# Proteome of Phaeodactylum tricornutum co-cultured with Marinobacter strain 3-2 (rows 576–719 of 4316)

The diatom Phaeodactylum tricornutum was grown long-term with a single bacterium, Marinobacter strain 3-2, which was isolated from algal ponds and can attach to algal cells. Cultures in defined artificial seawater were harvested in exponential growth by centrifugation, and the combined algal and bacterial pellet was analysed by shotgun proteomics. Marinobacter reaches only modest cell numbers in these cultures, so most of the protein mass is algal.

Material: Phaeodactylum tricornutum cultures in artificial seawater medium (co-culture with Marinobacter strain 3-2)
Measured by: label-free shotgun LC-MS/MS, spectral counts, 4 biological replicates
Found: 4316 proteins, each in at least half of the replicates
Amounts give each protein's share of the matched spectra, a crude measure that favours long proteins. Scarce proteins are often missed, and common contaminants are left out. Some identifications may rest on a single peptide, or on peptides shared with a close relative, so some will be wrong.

{"gene_or_accession": "Phatr3_J7664.p1", "description": "Predicted protein {ECO:0000313", "amount (%)": 0.044}
{"gene_or_accession": "Phatr3_J42712.p1", "description": "Predicted protein {ECO:0000313", "amount (%)": 0.044}
{"gene_or_accession": "Phatr3_J42504.p1", "description": "Predicted protein {ECO:0000313", "amount (%)": 0.044}
{"gene_or_accession": "rps7", "description": "Small ribosomal subunit protein uS7c", "amount (%)": 0.044}
{"gene_or_accession": "Phatr3_J46790.p1", "description": "Predicted protein {ECO:0000313", "amount (%)": 0.044}
{"gene_or_accession": "Phatr3_J27709.p1", "description": "Predicted protein {ECO:0000313", "amount (%)": 0.044}
{"gene_or_accession": "Phatr3_J3969.p1", "description": "Predicted protein {ECO:0000313", "amount (%)": 0.044}
{"gene_or_accession": "LHCF17", "description": "Predicted protein {ECO:0000313", "amount (%)": 0.044}
{"gene_or_accession": "Phatr3_J49377.p1", "description": "Predicted protein {ECO:0000313", "amount (%)": 0.044}
{"gene_or_accession": "Phatr3_J11204.p1", "description": "Carboxypeptidase {ECO:0000256", "amount (%)": 0.044}
{"gene_or_accession": "RAB2", "description": "Predicted protein {ECO:0000313", "amount (%)": 0.044}
{"gene_or_accession": "Phatr3_J41522.p1", "description": "Predicted protein {ECO:0000313", "amount (%)": 0.044}
{"gene_or_accession": "psb28", "description": "Photosystem II reaction center Psb28 protein", "amount (%)": 0.044}
{"gene_or_accession": "Phatr3_J44526.p1", "description": "Predicted protein {ECO:0000313", "amount (%)": 0.044}
{"gene_or_accession": "Phatr3_J12737.p1", "description": "Predicted protein {ECO:0000313", "amount (%)": 0.044}
{"gene_or_accession": "Phatr3_EG00041.p1", "description": "Nad-dependent epimerase/dehydratase {ECO:0000313", "amount (%)": 0.044}
{"gene_or_accession": "Phatr3_J30394.p1", "description": "Predicted protein {ECO:0000313", "amount (%)": 0.043}
{"gene_or_accession": "Phatr3_EG01455.p1", "description": "", "amount (%)": 0.043}
{"gene_or_accession": "Phatr3_J18398.p1", "description": "Predicted protein {ECO:0000313", "amount (%)": 0.043}
{"gene_or_accession": "TIC22", "description": "Tic22 protein {ECO:0000313", "amount (%)": 0.043}
{"gene_or_accession": "Phatr3_J55192.p1", "description": "Hydratase enyol-coa hydratase {ECO:0000313", "amount (%)": 0.043}
{"gene_or_accession": "TRX-Y", "description": "Thioredoxin y {ECO:0000313", "amount (%)": 0.043}
{"gene_or_accession": "Phatr3_J48879.p1", "description": "Predicted protein {ECO:0000313", "amount (%)": 0.043}
{"gene_or_accession": "Phatr3_J42307.p1", "description": "", "amount (%)": 0.043}
{"gene_or_accession": "Phatr3_J43945.p1", "description": "Predicted protein {ECO:0000313", "amount (%)": 0.043}
{"gene_or_accession": "Phatr3_draftJ474.p1", "description": "Predicted protein {ECO:0000313", "amount (%)": 0.043}
{"gene_or_accession": "GLRXC1", "description": "Glutaredoxin {ECO:0000313", "amount (%)": 0.043}
{"gene_or_accession": "Phatr3_J18559.p1", "description": "40S ribosomal protein S6 {ECO:0000256", "amount (%)": 0.043}
{"gene_or_accession": "PTSLC4-2", "description": "Solute carrier protein 4 family {ECO:0000313", "amount (%)": 0.043}
{"gene_or_accession": "YP_874419.1", "description": "iron-sulfur cluster formation ABC transporter (chloroplast)", "amount (%)": 0.043}
{"gene_or_accession": "Phatr3_J45068.p1", "description": "Predicted protein {ECO:0000313", "amount (%)": 0.043}
{"gene_or_accession": "Phatr3_J48250.p1", "description": "Predicted protein {ECO:0000313", "amount (%)": 0.043}
{"gene_or_accession": "Phatr3_J46529.p1", "description": "Predicted protein {ECO:0000313", "amount (%)": 0.042}
{"gene_or_accession": "Phatr3_J14518.p1", "description": "Predicted protein {ECO:0000313", "amount (%)": 0.042}
{"gene_or_accession": "Phatr3_J17519.p1", "description": "Predicted protein {ECO:0000313", "amount (%)": 0.042}
{"gene_or_accession": "Phatr3_J11032.p1", "description": "Predicted protein {ECO:0000313", "amount (%)": 0.042}
{"gene_or_accession": "Phatr3_EG02207.p1", "description": "Predicted protein {ECO:0000313", "amount (%)": 0.042}
{"gene_or_accession": "Phatr3_J47994.p1", "description": "", "amount (%)": 0.042}
{"gene_or_accession": "Phatr3_J35516.p1", "description": "Predicted protein {ECO:0000313", "amount (%)": 0.042}
{"gene_or_accession": "ADY18531.1", "description": "NADH dehydrogenase subunit 11 (mitochondrion)", "amount (%)": 0.042}
{"gene_or_accession": "Phatr3_J42903.p1", "description": "Predicted protein {ECO:0000313", "amount (%)": 0.042}
{"gene_or_accession": "DXS", "description": "Precursor of synthase DXS 1-deoxy-d-xylulose-5-phosphate synthase {ECO:0000313", "amount (%)": 0.042}
{"gene_or_accession": "Phatr3_J50738.p1", "description": "Triosephosphate isomerase {ECO:0000256", "amount (%)": 0.042}
{"gene_or_accession": "Phatr3_EG02477.p1", "description": "40S ribosomal protein S8 {ECO:0000256", "amount (%)": 0.042}
{"gene_or_accession": "Phatr3_J6847.p1", "description": "Predicted protein {ECO:0000313", "amount (%)": 0.042}
{"gene_or_accession": "Phatr3_J51066.p1", "description": "Predicted protein {ECO:0000313", "amount (%)": 0.042}
{"gene_or_accession": "Phatr3_J21659.p1", "description": "Predicted protein {ECO:0000313", "amount (%)": 0.042}
{"gene_or_accession": "Phatr3_J48121.p1", "description": "Predicted protein {ECO:0000313", "amount (%)": 0.042}
{"gene_or_accession": "Phatr3_EG02321.p1", "description": "Ferredoxin--NADP reductase {ECO:0000256", "amount (%)": 0.042}
{"gene_or_accession": "GLURS_1", "description": "Glutamate-trna ligase {ECO:0000313", "amount (%)": 0.042}
{"gene_or_accession": "LHCR12", "description": "Protein fucoxanthin chlorophyll a/c protein {ECO:0000313", "amount (%)": 0.042}
{"gene_or_accession": "Phatr3_J55198.p1", "description": "", "amount (%)": 0.042}
{"gene_or_accession": "Phatr3_J49202.p1", "description": "Predicted protein {ECO:0000313", "amount (%)": 0.042}
{"gene_or_accession": "Phatr3_J43763.p1", "description": "Predicted protein {ECO:0000313", "amount (%)": 0.042}
{"gene_or_accession": "RPL2", "description": "Predicted protein {ECO:0000313", "amount (%)": 0.042}
{"gene_or_accession": "Phatr3_EG02413.p1", "description": "", "amount (%)": 0.042}
{"gene_or_accession": "Phatr3_J42673.p1", "description": "", "amount (%)": 0.042}
{"gene_or_accession": "Phatr3_EG01461.p1", "description": "", "amount (%)": 0.042}
{"gene_or_accession": "Phatr3_EG02395.p1", "description": "Predicted protein {ECO:0000313", "amount (%)": 0.042}
{"gene_or_accession": "Phatr3_J14715.p1", "description": "Predicted protein {ECO:0000313", "amount (%)": 0.042}
{"gene_or_accession": "Phatr3_J8044.p1", "description": "Peptidyl-prolyl cis-trans isomerase {ECO:0000256", "amount (%)": 0.041}
{"gene_or_accession": "Phatr3_J46484.p1", "description": "Predicted protein {ECO:0000313", "amount (%)": 0.041}
{"gene_or_accession": "LHCF8", "description": "Protein fucoxanthin chlorophyll a/c protein {ECO:0000313", "amount (%)": 0.041}
{"gene_or_accession": "Phatr3_J45918.p1", "description": "Predicted protein {ECO:0000313", "amount (%)": 0.041}
{"gene_or_accession": "SEC4", "description": "Predicted protein {ECO:0000313", "amount (%)": 0.041}
{"gene_or_accession": "Phatr3_J13244.p1", "description": "Predicted protein {ECO:0000313", "amount (%)": 0.041}
{"gene_or_accession": "Phatr3_J18228.p1", "description": "Triosephosphate isomerase {ECO:0000256", "amount (%)": 0.041}
{"gene_or_accession": "Phatr3_draftJ420.p1", "description": "Predicted protein {ECO:0000313", "amount (%)": 0.041}
{"gene_or_accession": "Phatr3_J44482.p1", "description": "Predicted protein {ECO:0000313", "amount (%)": 0.041}
{"gene_or_accession": "rpl1", "description": "Large ribosomal subunit protein uL1c", "amount (%)": 0.041}
{"gene_or_accession": "Phatr3_J41790.p1", "description": "Predicted protein {ECO:0000313", "amount (%)": 0.041}
{"gene_or_accession": "Phatr3_EG02037.p1", "description": "", "amount (%)": 0.041}
{"gene_or_accession": "Phatr3_J44486.p1", "description": "Predicted protein {ECO:0000313", "amount (%)": 0.041}
{"gene_or_accession": "GFA1", "description": "Glutamine-fructose-6-phosphate transaminase {ECO:0000313", "amount (%)": 0.041}
{"gene_or_accession": "Phatr3_J3241.p1", "description": "", "amount (%)": 0.041}
{"gene_or_accession": "Phatr3_J51058.p1", "description": "Predicted protein {ECO:0000313", "amount (%)": 0.041}
{"gene_or_accession": "Phatr3_J29217.p1", "description": "Predicted protein {ECO:0000313", "amount (%)": 0.04}
{"gene_or_accession": "Phatr3_J9171.p1", "description": "Predicted protein {ECO:0000313", "amount (%)": 0.04}
{"gene_or_accession": "Phatr3_J11022.p1", "description": "Predicted protein {ECO:0000313", "amount (%)": 0.04}
{"gene_or_accession": "Phatr3_J49120.p1", "description": "Predicted protein {ECO:0000313", "amount (%)": 0.04}
{"gene_or_accession": "Phatr3_J31367.p1", "description": "Predicted protein {ECO:0000313", "amount (%)": 0.04}
{"gene_or_accession": "Phatr3_J55126.p1", "description": "PFP pyrophosphate dependent phosphofructokinase {ECO:0000313", "amount (%)": 0.04}
{"gene_or_accession": "PT-KIF5", "description": "Kinesin family-like protein {ECO:0000313", "amount (%)": 0.04}
{"gene_or_accession": "Phatr3_J48723.p1", "description": "Predicted protein {ECO:0000313", "amount (%)": 0.04}
{"gene_or_accession": "Phatr3_J42786.p1", "description": "Predicted protein {ECO:0000313", "amount (%)": 0.04}
{"gene_or_accession": "Phatr3_J32113.p1", "description": "Predicted protein {ECO:0000313", "amount (%)": 0.04}
{"gene_or_accession": "Phatr3_J48895.p1", "description": "Predicted protein {ECO:0000313", "amount (%)": 0.04}
{"gene_or_accession": "ANXA1", "description": "Annexin {ECO:0000313", "amount (%)": 0.04}
{"gene_or_accession": "Phatr3_J19324.p1", "description": "Predicted protein {ECO:0000313", "amount (%)": 0.04}
{"gene_or_accession": "SCS-ALPHA", "description": "Ligase succinate-coa ligase {ECO:0000313", "amount (%)": 0.04}
{"gene_or_accession": "CHLM", "description": "Magnesium-protoporphyrin IX methyltransferase {ECO:0000313", "amount (%)": 0.04}
{"gene_or_accession": "Phatr3_J44343.p1", "description": "Predicted protein {ECO:0000313", "amount (%)": 0.04}
{"gene_or_accession": "Phatr3_J29097.p1", "description": "Predicted protein {ECO:0000313", "amount (%)": 0.04}
{"gene_or_accession": "Phatr3_J54869.p1", "description": "Predicted protein {ECO:0000313", "amount (%)": 0.04}
{"gene_or_accession": "ACD1", "description": "Short chain acyl-coenzyme A dehydrogenase {ECO:0000313", "amount (%)": 0.04}
{"gene_or_accession": "PGAM_4", "description": "Phosphoglycerate mutase {ECO:0000313", "amount (%)": 0.04}
{"gene_or_accession": "Phatr3_J17954.p1", "description": "Predicted protein {ECO:0000313", "amount (%)": 0.04}
{"gene_or_accession": "Phatr3_J14064.p1", "description": "Predicted protein {ECO:0000313", "amount (%)": 0.04}
{"gene_or_accession": "Phatr3_J47612.p1", "description": "Predicted protein {ECO:0000313", "amount (%)": 0.04}
{"gene_or_accession": "Phatr3_J16455.p1", "description": "", "amount (%)": 0.04}
{"gene_or_accession": "Phatr3_EG02250.p1", "description": "Predicted protein {ECO:0000313", "amount (%)": 0.04}
{"gene_or_accession": "Phatr3_J47589.p1", "description": "Predicted protein {ECO:0000313", "amount (%)": 0.04}
{"gene_or_accession": "Phatr3_J26346.p1", "description": "Predicted protein {ECO:0000313", "amount (%)": 0.04}
{"gene_or_accession": "Phatr3_J35949.p1", "description": "Predicted protein {ECO:0000313", "amount (%)": 0.04}
{"gene_or_accession": "Phatr3_J50191.p1", "description": "Predicted protein {ECO:0000313", "amount (%)": 0.04}
{"gene_or_accession": "Phatr3_J41511.p1", "description": "Predicted protein {ECO:0000313", "amount (%)": 0.04}
{"gene_or_accession": "Phatr3_EG01773.p1", "description": "", "amount (%)": 0.039}
{"gene_or_accession": "Phatr3_J39526.p1", "description": "Eukaryotic translation initiation factor 3 subunit I {ECO:0000256", "amount (%)": 0.039}
{"gene_or_accession": "Phatr3_J12233.p1", "description": "Cytochrome b-c1 complex subunit Rieske, mitochondrial {ECO:0000256", "amount (%)": 0.039}
{"gene_or_accession": "Phatr3_J50256.p1", "description": "Predicted protein {ECO:0000313", "amount (%)": 0.039}
{"gene_or_accession": "Phatr3_J51026.p1", "description": "Histone deacetylase {ECO:0000256", "amount (%)": 0.039}
{"gene_or_accession": "Phatr3_J30690.p1", "description": "Predicted protein {ECO:0000313", "amount (%)": 0.039}
{"gene_or_accession": "Phatr3_J43123.p1", "description": "Predicted protein {ECO:0000313", "amount (%)": 0.039}
{"gene_or_accession": "Phatr3_J46187.p1", "description": "Predicted protein {ECO:0000313", "amount (%)": 0.039}
{"gene_or_accession": "rpl14", "description": "Large ribosomal subunit protein uL14c", "amount (%)": 0.039}
{"gene_or_accession": "Phatr3_draftJ645.p1", "description": "Acetyl-coenzyme A synthetase {ECO:0000256", "amount (%)": 0.039}
{"gene_or_accession": "Phatr3_J48573.p1", "description": "Predicted protein {ECO:0000313", "amount (%)": 0.039}
{"gene_or_accession": "Phatr3_draftJ1764.p1", "description": "Predicted protein {ECO:0000313", "amount (%)": 0.039}
{"gene_or_accession": "Phatr3_J41038.p1", "description": "Predicted protein {ECO:0000313", "amount (%)": 0.039}
{"gene_or_accession": "Phatr3_J45285.p1", "description": "Predicted protein {ECO:0000313", "amount (%)": 0.039}
{"gene_or_accession": "Phatr3_J44484.p1", "description": "Predicted protein {ECO:0000313", "amount (%)": 0.039}
{"gene_or_accession": "Phatr3_J17531.p1", "description": "Fucoxanthin chlorophyll a/c protein {ECO:0000313", "amount (%)": 0.039}
{"gene_or_accession": "Phatr3_J26382.p1", "description": "Predicted protein {ECO:0000313", "amount (%)": 0.039}
{"gene_or_accession": "Phatr3_J21430.p1", "description": "Predicted protein {ECO:0000313", "amount (%)": 0.039}
{"gene_or_accession": "RPN6", "description": "Regulatory proteasome non-atpase subunit 6 {ECO:0000313", "amount (%)": 0.039}
{"gene_or_accession": "Phatr3_EG01962.p1", "description": "", "amount (%)": 0.038}
{"gene_or_accession": "Phatr3_EG02403.p1", "description": "", "amount (%)": 0.038}
{"gene_or_accession": "Phatr3_J42689.p1", "description": "Predicted protein {ECO:0000313", "amount (%)": 0.038}
{"gene_or_accession": "Phatr3_J47887.p1", "description": "Predicted protein {ECO:0000313", "amount (%)": 0.038}
{"gene_or_accession": "Phatr3_J54222.p1", "description": "Ornithine cyclodeaminase {ECO:0000313", "amount (%)": 0.038}
{"gene_or_accession": "Phatr3_J36913.p1", "description": "Predicted protein {ECO:0000313", "amount (%)": 0.038}
{"gene_or_accession": "Phatr3_J8113.p1", "description": "Predicted protein {ECO:0000313", "amount (%)": 0.038}
{"gene_or_accession": "Phatr3_J13894.p1", "description": "", "amount (%)": 0.038}
{"gene_or_accession": "Phatr3_J46243.p1", "description": "Predicted protein {ECO:0000313", "amount (%)": 0.038}
{"gene_or_accession": "Phatr3_draftJ1645.p1", "description": "Peroxidase domain-containing protein {ECO:0000313", "amount (%)": 0.038}
{"gene_or_accession": "Phatr3_EG00957.p1", "description": "", "amount (%)": 0.038}
{"gene_or_accession": "Phatr3_J49639.p1", "description": "Predicted protein {ECO:0000313", "amount (%)": 0.038}
{"gene_or_accession": "Phatr3_J11088.p1", "description": "Predicted protein {ECO:0000313", "amount (%)": 0.038}
{"gene_or_accession": "Phatr3_EG02354.p1", "description": "Predicted protein {ECO:0000313", "amount (%)": 0.038}
{"gene_or_accession": "Phatr3_J432.p1", "description": "Myosin D {ECO:0000313", "amount (%)": 0.038}
{"gene_or_accession": "Phatr3_J47962.p1", "description": "Predicted protein {ECO:0000313", "amount (%)": 0.038}
{"gene_or_accession": "Phatr3_J41857.p1", "description": "Predicted protein {ECO:0000313", "amount (%)": 0.038}
{"gene_or_accession": "Phatr3_J11735.p1", "description": "Predicted protein {ECO:0000313", "amount (%)": 0.038}
{"gene_or_accession": "Phatr3_J48920.p1", "description": "Predicted protein {ECO:0000313", "amount (%)": 0.038}